## LOC594880 LOC594880 protein, Xenopus tropicalis

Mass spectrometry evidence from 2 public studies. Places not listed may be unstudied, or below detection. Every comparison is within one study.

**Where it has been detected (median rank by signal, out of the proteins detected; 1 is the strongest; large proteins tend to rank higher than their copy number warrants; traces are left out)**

  toe tip: rank 230 of 2300 (1 study)
  toe tip with claw: rank 420 of 2100 (1 study)
  back skin: rank 490 of 2100 (1 study)

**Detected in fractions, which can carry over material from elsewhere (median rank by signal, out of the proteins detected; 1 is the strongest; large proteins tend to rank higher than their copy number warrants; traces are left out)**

  skin, stratum corneum: rank 25 of 1200 (1 study)

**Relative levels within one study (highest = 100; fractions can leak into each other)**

  toe tip 100, toe tip with claw 61, back skin 43